Hapln1 – Hyaluronan and proteoglycan link protein 1 in Rattus norvegicus

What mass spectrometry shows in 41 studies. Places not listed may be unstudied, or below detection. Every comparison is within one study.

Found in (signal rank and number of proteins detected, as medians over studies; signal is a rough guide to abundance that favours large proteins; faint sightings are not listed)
* RCS cells — rank 12 of 3400 (1 study)
* tendon — rank 23 of 220 (1 study)
* lateral septum — rank 180 of 3800 (1 study)
* frontal cortex — rank 250 of 5800 (2 studies, 220 to 280)
* primitive heart tube — rank 400 of 7100 (1 study)
* neocortex — rank 290 of 3300 (1 study)
* hippocampus — rank 520 of 4200 (10 studies, middle half 410 to 560)
* brain — rank 460 of 3200 (9 studies, middle half 270 to 620)
* visual cortex — rank 380 of 1900 (1 study)
* medial amygdala — rank 690 of 4500 (1 study)
* spinal dorsal horn — rank 440 of 1700 (1 study)
* cerebral cortex — rank 770 of 3900 (1 study)
* medial prefrontal cortex — rank 930 of 4500 (1 study)
* heart primordium — rank 1200 of 7200 (1 study)
* nucleus accumbens — rank 1100 of 5900 (2 studies, 1000 to 1200)
* spinal cord — rank 1400 of 5500 (4 studies, 870 to 2200)
* trigeminal ganglion — rank 2600 of 4800 (1 study)
* right atrium — rank 3100 of 5700 (1 study)
* left atrium — rank 3300 of 5600 (1 study)

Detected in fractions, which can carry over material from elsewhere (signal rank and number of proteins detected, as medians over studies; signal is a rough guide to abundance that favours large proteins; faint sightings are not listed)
* frontal cortex, synaptosomes — rank 390 of 6700 (1 study)
* prefrontal cortex, non-synaptic mitochondria — rank 160 of 960 (1 study)
* striatum, membranes — rank 310 of 2400 (1 study)
* hippocampus, synaptosomes — rank 300 of 2100 (1 study)
* hippocampus, synaptoneurosomes — rank 460 of 3800 (1 study)
* prefrontal cortex, synaptosomes — rank 470 of 1800 (1 study)

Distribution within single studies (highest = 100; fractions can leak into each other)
* brain 100

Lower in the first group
* hippocampus of 8.5-month-old male rats; NHE6 knockout vs wild type: 1.5-fold (n=7)

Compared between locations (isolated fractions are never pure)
* Rattus norvegicus; brain vs liver: quantified only in brain (n=3)
* heart tissue of rats; left atrium vs left ventricle: quantified only in left atrium (n=3)
* Rattus norvegicus; liver vs brain: quantified only in brain (n=8, technical repeats)